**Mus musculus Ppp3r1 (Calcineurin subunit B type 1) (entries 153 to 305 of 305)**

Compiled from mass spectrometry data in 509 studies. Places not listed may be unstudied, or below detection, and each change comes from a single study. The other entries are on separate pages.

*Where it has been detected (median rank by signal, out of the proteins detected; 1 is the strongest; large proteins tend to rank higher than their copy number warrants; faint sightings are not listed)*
brain endothelial cells | no. 2400 of 5500 (3 studies, 2100 to 3100)
glomerulus | no. 2500 of 6100 (3 studies, 1800 to 3700)
full-grown oocytes | no. 2100 of 4200 (1 study)
aorta | no. 2100 of 4200 (2 studies, 1900 to 2300)
preosteoclasts | no. 2500 of 5600 (1 study)
T cells | no. 2700 of 6800 (2 studies, 2200 to 3300)
ovary | no. 2800 of 6900 (2 studies, 2300 to 3200)
T-cell blasts | no. 2200 of 4100 (1 study)
NSC-34 cells | no. 2700 of 6300 (1 study)
IMG microglial cells | no. 3100 of 8100 (1 study)
pericytes | no. 2400 of 5000 (1 study)
neural stem cells | no. 2800 of 6500 (2 studies, 2400 to 3200)
cortical astrocytes | no. 2800 of 6500 (1 study)
heart infarct border zone | no. 1900 of 2900 (1 study)
splenic red pulp macrophages | no. 2900 of 6400 (1 study)
colon epithelium (Mus musculus with Citrobacter rodentium) | no. 3000 of 6300 (1 study)
sublingual gland | no. 2300 of 3900 (1 study)
spinal cord neural stem cells | no. 2800 of 5400 (1 study)
Th2 cells | no. 3200 of 7200 (1 study)
colon epithelial cells | no. 2900 of 5800 (4 studies, 2300 to 4500)
thymus | no. 3400 of 7900 (2 studies, 2200 to 4500)
preCFU-E bone marrow progenitors | no. 2500 of 4400 (1 study)
submandibular gland | no. 2400 of 3900 (1 study)
cytotoxic T cells | no. 3200 of 6600 (5 studies, 2100 to 3600)
spinal cord macrophages | no. 3600 of 8400 (1 study)
neocortex | no. 2800 of 5100 (1 study)
preMegE bone marrow progenitors | no. 2600 of 4200 (1 study)
activated splenocytes | no. 2900 of 5000 (1 study)
spleen B cells | no. 3100 of 5900 (2 studies, 2300 to 3900)
adipose tissue | no. 3300 of 6500 (1 study)
bone marrow pro/pre-B cells | no. 2700 of 4200 (1 study)
liver | no. 3200 of 5800 (30 studies, middle half 2600 to 3900)
small cell lung cancer cells | no. 3100 of 5700 (1 study)
embryonic stem cells | no. 3000 of 5300 (9 studies, middle half 2500 to 3400)
pluripotent stem cells | no. 3500 of 7000 (1 study)
distal colon | no. 3300 of 6000 (1 study)
spermatogonia | no. 3600 of 7300 (1 study)
lung fibroblasts | no. 3600 of 7100 (1 study)
kidney | no. 3500 of 6300 (10 studies, middle half 3200 to 4000)
glomerular endothelial cells | no. 2800 of 4000 (1 study)
muscle stem cells | no. 3400 of 5900 (2 studies, 3100 to 3700)
tenocytes | no. 3500 of 6200 (1 study)
lung tumor | no. 3100 of 5000 (2 studies, 2800 to 3500)
pancreatic cancer organoids | no. 3200 of 5100 (1 study)
N9 microglia | no. 3600 of 6300 (1 study)
blood myeloid cells | no. 3500 of 6000 (1 study)
heart left ventricle | no. 3100 of 4600 (2 studies, 2800 to 3400)
MH22a cells | no. 3600 of 6300 (1 study)
somites | no. 4000 of 7500 (1 study)
posterior presomitic mesoderm | no. 3900 of 7400 (1 study)
retinal progenitor cells | no. 3200 of 4700 (1 study)
liver-recruited macrophages | no. 3100 of 4600 (1 study)
LLC cells | no. 3400 of 5500 (1 study)
E0771 cells | no. 3600 of 6000 (1 study)
bone marrow inflammatory monocytes | no. 3800 of 6700 (1 study)
anterior presomitic mesoderm | no. 4000 of 7500 (1 study)
proximal colon | no. 3600 of 5900 (1 study)
visceral adipose tissue | no. 4400 of 8700 (1 study)
RAW264.7 cells | no. 3400 of 5100 (2 studies, 3200 to 3600)
LM3 cells | no. 3600 of 5800 (1 study)
ileum | no. 3800 of 6100 (1 study)
B16-F10 cells | no. 4200 of 7400 (1 study)
testis | no. 4700 of 8400 (3 studies, 3100 to 5200)
subcutaneous adipose tissue | no. 4900 of 8700 (1 study)
B16 cells | no. 3900 of 5600 (1 study)
MIN6 cells | no. 4900 of 8300 (1 study)
ML-1 cells | no. 4800 of 7000 (1 study)

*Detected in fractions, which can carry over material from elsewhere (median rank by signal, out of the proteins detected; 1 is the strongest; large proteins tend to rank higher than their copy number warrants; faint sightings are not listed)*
brain, synaptoneurosomes | no. 75 of 4300 (1 study)
hippocampus, soluble fraction | no. 55 of 1500 (1 study)
cortical neuron neurites, neurites | no. 130 of 4500 (1 study)
hippocampus, cytosol | no. 200 of 7800 (1 study)
inferior colliculus, synaptosome-enriched P2 fraction | no. 200 of 4700 (1 study)
cerebral cortex, cytosol | no. 290 of 8200 (1 study)
brain microvessels, microvascular fragments | no. 370 of 9100 (1 study)
cortical neuron soma, soma | no. 340 of 5800 (1 study)
brain, mitochondria | no. 250 of 2700 (2 studies, 240 to 260)
hippocampus, synaptosomes | no. 320 of 3900 (6 studies, 150 to 750)
striatum, synaptosomes | no. 560 of 7800 (1 study)
striatum, extracellular vesicles | no. 180 of 790 (1 study)
hippocampus, P2 membrane fraction | no. 370 of 2900 (1 study)
striatum, synaptic membranes | no. 350 of 2400 (1 study)
cerebral cortex, synaptoneurosomes | no. 560 of 5500 (2 studies, 310 to 800)
cerebral cortex, synaptosomes | no. 620 of 6400 (2 studies, 500 to 740)
brain, nucleus | no. 480 of 3100 (1 study)
cortical neurons, axons | no. 300 of 1100 (1 study)
hippocampus, FACS-sorted mossy fiber synaptosomes | no. 460 of 2400 (1 study)
brain, extracellular vesicles | no. 430 of 1700 (2 studies, 290 to 570)
spinal cord, insoluble fraction | no. 700 of 3800 (1 study)
synaptosomes | no. 650 of 3000 (1 study)
lung, nuclear extract | no. 1000 of 7400 (1 study)
dental epithelium, nucleus | no. 600 of 2000 (1 study)
brain and spinal cord, myelin | no. 960 of 4400 (1 study)
gonadal white adipocytes, culture medium | no. 1200 of 6900 (1 study)
small intestinal epithelial cells, cytosol | no. 1100 of 4900 (1 study)
C2C12 cells, cytoplasm | no. 1700 of 6900 (1 study)
bone marrow, cytoplasm | no. 2000 of 7300 (1 study)
kidney, nuclear extract | no. 2100 of 7200 (1 study)

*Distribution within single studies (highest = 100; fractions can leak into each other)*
telencephalon 100, cerebellum 89, skeletal muscle 60, heart 57, down to kidney 42
brain 100, liver 11, kidney 9
BV-2 cells 100, microglia 91, cultured microglia 3
hippocampus 100, cerebral cortex 80, cerebellum 41
brain 100, liver 11, kidney 10
brain 100, skeletal muscle 34, heart 15, small intestine 11, down to spleen 4
dorsal spinal cord 100, sciatic nerve 38, dorsal root ganglion 33, paw skin 7
fractions of neural stem cells: cytosol 100, whole 59, nucleus 21
hippocampus 100, frontal cortex 95, septum 81, striatum 73, down to cerebellum 38
fractions of 4T1 cells: 2800 g pellet 100, large extracellular vesicles 56, blebbisomes 29, small extracellular vesicles 22, down to motile vesicles 10

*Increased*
activated vs naive, in primary B cells from mouse lymph nodes: 1.6-fold (n=3)
leukemia with heterozygous mutant IL7R vs control pro/pre-B cells, in sorted CD45-intermediate B220-intermediate IgM-negative pro- and pre-B cell precursors from bone marrow of mice: 1.5-fold (n=3)
4 weeks vs 1 week of age, in brain of C57BL/6J mice: 2.8-fold (n=9)
Elp3 knockout vs control, both with 50 nM rapamycin, in mouse EPP2 pancreatic cancer cells with doxycycline-induced Cas9: 1.6-fold (n=5)
day 4 neutrophils vs day 0 progenitors, control cells, in neutrophils differentiated from mouse Hoxb8 cells for 4 days vs mouse Hoxb8 cell-derived progenitors, before differentiation: 5.4-fold (n=3)
LPS (6 h) vs untreated, in MARCKS knockout cells, in immortalized mouse macrophages with CRISPR MARCKS knockout: 7.7-fold (n=3)
LPS (24 h) vs untreated, in MARCKS knockout cells, in immortalized mouse macrophages with CRISPR MARCKS knockout: 10-fold (n=3)
high-fat diet-induced obesity vs chow-fed control, in inguinal white adipose tissue of adult male C57BL/6J mice: 1.8-fold (n=5)
advanced NASH (fibrotic) vs normal, in liver of mice: 1.7-fold (n=8)
450 mOsm/l medium vs 350 mOsm/l control, both at 37 °C, in quiescent primary lung fibroblasts from mice, grown to confluence in culture: 2.3-fold (n=2)
E17 vs E15.5, in polysome fraction from neocortex of CD-1 mice: 1.5-fold (n=3)
smooth muscle-specific LRP1 knockout vs wild type, in superior mesenteric artery of 14-week-old mice: quantified only in LRP1 knockout (n=4)

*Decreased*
CD3/CD28 activation for 48 h vs non-stimulated, empty vector, in primary CD4+ T cells from mice transduced with an empty vector: 2-fold (n=4)
wild-type C. rodentium-attached cells (6 dpi) vs uninfected, in EpCAM+ colonic epithelial cells sorted from distal colon of C57BL/6 mice: 3.5-fold (n=3)
CRM12 C. rodentium-attached cells (6 dpi) vs uninfected, in EpCAM+ colonic epithelial cells sorted from distal colon of C57BL/6 mice: 2.9-fold (n=3)
serum/LIF steady state vs 2iL ground state, in mouse E14Tg2a embryonic stem cells: quantified only in 2iL ground state (n=3)
wild-type Citrobacter rodentium infection vs uninfected, in intestinal epithelial cells isolated from the colon of mice: 1.3-fold (n=2)
4 weeks vs 1 week of age, in liver of C57BL/6J mice: 1.7-fold (n=10)
24 h 2D culture of primary hepatocytes vs whole liver, in primary hepatocytes isolated from liver of adult male C57BL/6NTac mice and 2D-cultured vs liver of adult male C57BL/6NTac mice: 3.4-fold (n=8)
old vs young, in back skin of mice: 2.2-fold (n=4)
R6/2 vs non-carrier, both with astrocyte-targeted ZFP, in striatum of mice: 2.6-fold (n=3)

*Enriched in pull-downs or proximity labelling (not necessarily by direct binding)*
PKA phospho-substrate antibody pull-down vs IgG control, in anti-PKA phospho-substrate (RRXS/T) pull-downs from wild-type mouse brain: quantified only in PKA substrate IP (n=4)
microcystin-LR beads vs empty beads, double knockout cells, in microcystin-LR bead pull-downs from mouse embryonic fibroblasts: 2.9-fold (n=3)
anti-IgLON5 antibody-induced IgLON5 cluster proximity labeling vs control IgG labeling, in primary hippocampal neurons from wild-type neonatal mice cultured to DIV12, biotinylated by antibody-guided proximity labeling: 2.5-fold (n=4)
PSD95-FLAG pull-down vs no-FLAG control, in anti-FLAG pull-downs from hippocampus of P150 mice: quantified only in P150 hippocampus WT (n=3)
BIN1 isoform 1-TurboID vs cytosolic TurboID proximity labeling, in streptavidin pull-downs of TurboID-biotinylated proteins from hippocampus-cortex of adult C57BL/6J mice expressing TurboID in neurons after 5 days of biotin in drinking water: 2.1-fold (n=9)

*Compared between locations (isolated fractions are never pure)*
MoVes vs large EVs, in extracellular vesicles from mouse 4T1 breast cancer cells: 5.5-fold lower (n=3)
brain capillary fraction vs whole brain lysate, in Mus musculus: 6.7-fold lower (n=4)
isolated brain endothelial cells vs full brain tissue, in Mus musculus: 16-fold lower (n=4)
cerebellum vs hippocampus, males, in Mus musculus synaptic membranes: 2.7-fold higher (n=4)
cerebellum vs frontal cortex, in Mus musculus: 2.5-fold lower (n=8)
dorsal spinal cord vs dorsal root ganglia, in Mus musculus: 3-fold higher (n=6)
kidney vs brain, in Mus musculus: 11-fold lower (n=2)
kidney vs liver, ZT4, in Mus musculus nuclear extract: 2.3-fold higher (n=3)
kidney vs liver, ZT7, in Mus musculus nuclear extract: 1.5-fold higher (n=3)
left atrium vs left ventricle, in heart tissue of mice: 1.7-fold higher (n=3)
liver vs brain, in Mus musculus: 9.1-fold lower (n=2)
liver vs brain, in Mus musculus: 9.5-fold lower (n=2)
lung vs liver, ZT7, in Mus musculus nuclear extract: 5.9-fold higher (n=3)
lung vs liver, ZT10, in Mus musculus nuclear extract: 5.9-fold higher (n=3)
nucleus vs whole cell input, in mouse neural stem cells: 2.8-fold lower (n=4)
nucleus vs cytosol, in mouse neural stem cells: 4.9-fold lower (n=4)
outer nuclear layer vs photoreceptor segments, in control mice, in Mus musculus: 1.6-fold lower (n=6)
TIS vs parental cell lysate, in Mus musculus T-cell blasts: 2.3-fold higher (n=3)
exosomes vs parental cell lysate, in Mus musculus T-cell blasts: 3.1-fold higher (n=3)